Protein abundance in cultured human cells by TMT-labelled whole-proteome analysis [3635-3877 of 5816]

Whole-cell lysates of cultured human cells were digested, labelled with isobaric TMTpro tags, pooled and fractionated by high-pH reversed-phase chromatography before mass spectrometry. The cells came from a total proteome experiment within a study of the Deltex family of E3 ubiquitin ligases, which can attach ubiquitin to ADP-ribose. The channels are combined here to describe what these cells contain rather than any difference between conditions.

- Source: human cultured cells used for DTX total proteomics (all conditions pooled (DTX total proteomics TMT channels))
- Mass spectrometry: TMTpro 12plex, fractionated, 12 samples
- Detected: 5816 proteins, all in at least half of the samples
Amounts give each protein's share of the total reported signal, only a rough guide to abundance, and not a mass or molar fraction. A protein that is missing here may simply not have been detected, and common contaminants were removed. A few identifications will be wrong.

| rank | gene | share (ppm) |
| --- | --- | --- |
| 3635 | ARHGAP5 | 36 |
| 3636 | COG1 | 36 |
| 3637 | GIT1 | 36 |
| 3638 | ARHGEF18 | 36 |
| 3639 | TTC19 | 36 |
| 3640 | METTL14 | 36 |
| 3641 | MED8 | 36 |
| 3642 | POLE4 | 36 |
| 3643 | TOR1AIP2 | 36 |
| 3644 | ARMC8 | 36 |
| 3645 | INTS14 | 36 |
| 3646 | TMED1 | 36 |
| 3647 | EXOC3 | 36 |
| 3648 | HOMER1 | 36 |
| 3649 | LRRC41 | 36 |
| 3650 | SPRYD4 | 36 |
| 3651 | SNRPE | 36 |
| 3652 | AKAP17A | 36 |
| 3653 | SDF2 | 36 |
| 3654 | ALKBH1 | 36 |
| 3655 | ENOPH1 | 36 |
| 3656 | B4GAT1 | 36 |
| 3657 | HOOK3 | 36 |
| 3658 | PDIA5 | 36 |
| 3659 | VRK2 | 36 |
| 3660 | AFG1L | 36 |
| 3661 | ARL2 | 36 |
| 3662 | CNOT11 | 35 |
| 3663 | TAOK2 | 35 |
| 3664 | BCR | 35 |
| 3665 | TIMM10 | 35 |
| 3666 | NOTCH2 | 35 |
| 3667 | GTF2H4 | 35 |
| 3668 | FTO | 35 |
| 3669 | CENPM | 35 |
| 3670 | DHCR24 | 35 |
| 3671 | SEC11C | 35 |
| 3672 | PHRF1 | 35 |
| 3673 | ZNF384 | 35 |
| 3674 | ATP6V0C | 35 |
| 3675 | MID1IP1 | 35 |
| 3676 | SIGMAR1 | 35 |
| 3677 | POMP | 35 |
| 3678 | NEK7 | 35 |
| 3679 | STAU2 | 35 |
| 3680 | ARID3B | 35 |
| 3681 | PXN | 35 |
| 3682 | SLC25A20 | 35 |
| 3683 | SHPK | 35 |
| 3684 | UBE2E2 | 35 |
| 3685 | ATG16L1 | 35 |
| 3686 | COG7 | 35 |
| 3687 | ZGPAT | 35 |
| 3688 | METTL1 | 35 |
| 3689 | INO80C | 35 |
| 3690 | MTX3 | 35 |
| 3691 | PARL | 35 |
| 3692 | PTMS | 35 |
| 3693 | TRIM11 | 34 |
| 3694 | SGF29 | 34 |
| 3695 | WRNIP1 | 34 |
| 3696 | CDK5RAP1 | 34 |
| 3697 | TMEM205 | 34 |
| 3698 | GLRX | 34 |
| 3699 | GUF1 | 34 |
| 3700 | NAPG | 34 |
| 3701 | BLOC1S4 | 34 |
| 3702 | MED22 | 34 |
| 3703 | MPRIP | 34 |
| 3704 | MRPL40 | 34 |
| 3705 | RAF1 | 34 |
| 3706 | SLC7A1 | 34 |
| 3707 | MRPL27 | 34 |
| 3708 | TRAPPC11 | 34 |
| 3709 | STK38L | 34 |
| 3710 | PPP1R14B | 34 |
| 3711 | XPO4 | 34 |
| 3712 | MEAK7 | 34 |
| 3713 | ECSIT | 34 |
| 3714 | TAF1/TAF1L | 34 |
| 3715 | ACY1 | 34 |
| 3716 | SAMD4B | 34 |
| 3717 | ERCC2 | 34 |
| 3718 | TRMT11 | 34 |
| 3719 | PTPN13 | 34 |
| 3720 | FLVCR1 | 34 |
| 3721 | WDR91 | 34 |
| 3722 | NUDT19 | 34 |
| 3723 | SEC62 | 34 |
| 3724 | SVIP | 34 |
| 3725 | TAB1 | 34 |
| 3726 | MICAL3 | 34 |
| 3727 | GPX4 | 34 |
| 3728 | ITCH | 33 |
| 3729 | WDR81 | 33 |
| 3730 | STRIP1 | 33 |
| 3731 | CD320 | 33 |
| 3732 | RDH14 | 33 |
| 3733 | YIF1B | 33 |
| 3734 | TXNL4A | 33 |
| 3735 | MTFP1 | 33 |
| 3736 | PRUNE1 | 33 |
| 3737 | TAF4 | 33 |
| 3738 | TRAPPC2L | 33 |
| 3739 | VWA8 | 33 |
| 3740 | HINT2 | 33 |
| 3741 | GPALPP1 | 33 |
| 3742 | VMP1 | 33 |
| 3743 | HIKESHI | 33 |
| 3744 | RABL6 | 33 |
| 3745 | CASKIN2 | 33 |
| 3746 | FBXW11 | 33 |
| 3747 | UBE2Z | 33 |
| 3748 | MIS12 | 33 |
| 3749 | EP300 | 33 |
| 3750 | KIF13B | 33 |
| 3751 | ACTR6 | 33 |
| 3752 | MZT2A | 33 |
| 3753 | ZNF48 | 33 |
| 3754 | CCDC167 | 33 |
| 3755 | CENPB | 33 |
| 3756 | NFX1 | 33 |
| 3757 | OTUD5 | 33 |
| 3758 | NELFCD | 33 |
| 3759 | IGBP1 | 33 |
| 3760 | VPS36 | 33 |
| 3761 | HSF2 | 33 |
| 3762 | NAA35 | 33 |
| 3763 | EAPP | 33 |
| 3764 | BPHL | 33 |
| 3765 | APIP | 33 |
| 3766 | SRXN1 | 33 |
| 3767 | TAF2 | 33 |
| 3768 | CTU2 | 33 |
| 3769 | IMPA1 | 33 |
| 3770 | NAGK | 33 |
| 3771 | ADO | 33 |
| 3772 | ZZEF1 | 33 |
| 3773 | ABLIM1 | 33 |
| 3774 | HIRA | 33 |
| 3775 | MRPL53 | 33 |
| 3776 | MRPL34 | 33 |
| 3777 | UGT8 | 33 |
| 3778 | MPV17L2 | 32 |
| 3779 | CTPS2 | 32 |
| 3780 | KEAP1 | 32 |
| 3781 | SHCBP1 | 32 |
| 3782 | LGALSL | 32 |
| 3783 | KDELR1/KDELR2 | 32 |
| 3784 | PML | 32 |
| 3785 | TMCO1 | 32 |
| 3786 | NFKB1 | 32 |
| 3787 | RNF14 | 32 |
| 3788 | MRPS21 | 32 |
| 3789 | CXXC1 | 32 |
| 3790 | GPN1 | 32 |
| 3791 | RRAGC | 32 |
| 3792 | SMAP2 | 32 |
| 3793 | UBE2G1 | 32 |
| 3794 | MIF4GD | 32 |
| 3795 | NSL1 | 32 |
| 3796 | DPM3 | 32 |
| 3797 | TDP2 | 32 |
| 3798 | RBBP9 | 32 |
| 3799 | KBTBD6 | 32 |
| 3800 | PNMA1 | 32 |
| 3801 | TGS1 | 32 |
| 3802 | CHMP4A | 32 |
| 3803 | BMI1 | 32 |
| 3804 | MTNAP1 | 32 |
| 3805 | ANAPC4 | 32 |
| 3806 | PLA2G4A | 32 |
| 3807 | ZC3HC1 | 32 |
| 3808 | RAP1A | 32 |
| 3809 | TMEM11 | 32 |
| 3810 | SLC5A6 | 32 |
| 3811 | TSR3 | 32 |
| 3812 | KDM2B | 32 |
| 3813 | INPP5B | 32 |
| 3814 | MPDZ | 32 |
| 3815 | CASK | 32 |
| 3816 | GOLPH3 | 32 |
| 3817 | CCDC97 | 32 |
| 3818 | ASCC1 | 32 |
| 3819 | STEAP3 | 32 |
| 3820 | IRF2BPL | 31 |
| 3821 | WDR55 | 31 |
| 3822 | KPNA3 | 31 |
| 3823 | ZHX2 | 31 |
| 3824 | IFT74 | 31 |
| 3825 | NRDE2 | 31 |
| 3826 | CARNMT1 | 31 |
| 3827 | FADD | 31 |
| 3828 | ANXA4 | 31 |
| 3829 | BUD13 | 31 |
| 3830 | PAAF1 | 31 |
| 3831 | NDUFB1 | 31 |
| 3832 | APP | 31 |
| 3833 | UQCC2 | 31 |
| 3834 | SELENOK | 31 |
| 3835 | FNBP4 | 31 |
| 3836 | TMEM38B | 31 |
| 3837 | KAT5 | 31 |
| 3838 | TVP23B/TVP23C | 31 |
| 3839 | RPP14 | 31 |
| 3840 | TADA1 | 31 |
| 3841 | TBC1D23 | 31 |
| 3842 | TRMT2A | 31 |
| 3843 | PDK3 | 31 |
| 3844 | NAA16 | 31 |
| 3845 | HMGCL | 31 |
| 3846 | NCOA2 | 31 |
| 3847 | PRKRA | 31 |
| 3848 | LRRC8A | 31 |
| 3849 | NDUFA3 | 31 |
| 3850 | NDUFB8 | 31 |
| 3851 | DEGS1 | 31 |
| 3852 | SS18 | 31 |
| 3853 | MCU | 31 |
| 3854 | HJURP | 31 |
| 3855 | CHCHD10 | 31 |
| 3856 | NKTR | 31 |
| 3857 | CNPY3 | 30 |
| 3858 | OIP5 | 30 |
| 3859 | TTC38 | 30 |
| 3860 | SLC39A14 | 30 |
| 3861 | LCMT1 | 30 |
| 3862 | EPPK1 | 30 |
| 3863 | ORC4 | 30 |
| 3864 | EPN1 | 30 |
| 3865 | METTL16 | 30 |
| 3866 | MVK | 30 |
| 3867 | ISCA1 | 30 |
| 3868 | MRPL55 | 30 |
| 3869 | KMT2D | 30 |
| 3870 | RAD23A | 30 |
| 3871 | SSNA1 | 30 |
| 3872 | MRPL14 | 30 |
| 3873 | S100A13 | 30 |
| 3874 | MYSM1 | 30 |
| 3875 | CHN1 | 30 |
| 3876 | ZYG11B | 30 |
| 3877 | TARBP1 | 30 |